rpsK (Small ribosomal subunit protein uS11), Staphylococcus aureus

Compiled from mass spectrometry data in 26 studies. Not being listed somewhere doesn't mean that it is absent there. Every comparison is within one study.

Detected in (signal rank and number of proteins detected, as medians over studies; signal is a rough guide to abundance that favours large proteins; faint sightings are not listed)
cultured cells  no. 130 of 1300 (22 studies, middle half 54 to 230)

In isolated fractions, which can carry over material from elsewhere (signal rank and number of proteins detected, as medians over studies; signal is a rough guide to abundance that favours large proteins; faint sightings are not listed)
cultured cells, cytoplasm  no. 92 of 730 (1 study)
cultured cells, cell surface  no. 120 of 560 (3 studies, 92 to 180)
cultured cells, culture medium  no. 370 of 1400 (1 study)

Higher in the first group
monensin-resistant mutant 2 vs susceptible parent strain — Staphylococcus aureus USA300 JE2 strains grown in Mueller-Hinton broth — 1.4x (n=2)
monensin-resistant mutant 4 vs susceptible parent strain — Staphylococcus aureus USA300 JE2 strains grown in Mueller-Hinton broth — 1.4x (n=2)
500 µM 2,2-dipyridyl (6 h) vs untreated — Staphylococcus aureus USA300 LAC wild-type cells grown in TSB — 1.5x (n=3)

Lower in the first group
nanopillar surface NW-850-5 vs smooth titanium control surface — Staphylococcus aureus Newman cells recovered from titanium discs after 24 h — 1.9x (n=3)
stp deletion vs wild type — Staphylococcus aureus cultures exposed to acidic DMEM — 1.8x (n=4)
A549 cell infection environment vs TSB medium — ciprofloxacin-resistant Staphylococcus aureus (strain NCTC 8325 background) — 1.5x (n=3)
6 µM L15 (5 h) vs DMSO — Staphylococcus aureus USA300 Lac (JE2) cells — 1.8x (n=4)
cefazolin (16 µg/mL) vs untreated — Staphylococcus aureus USA300 JE2 cultures in BHI broth — 1.8x (n=3)
growth on bovine serum vs growth on BHI — Staphylococcus aureus JE2 (MRSA) cultures grown on agar — 1.7x (n=5)
growth in milk vs growth on BHI — Staphylococcus aureus JE2 (MRSA) cultures grown on agar — 1.5x (n=5)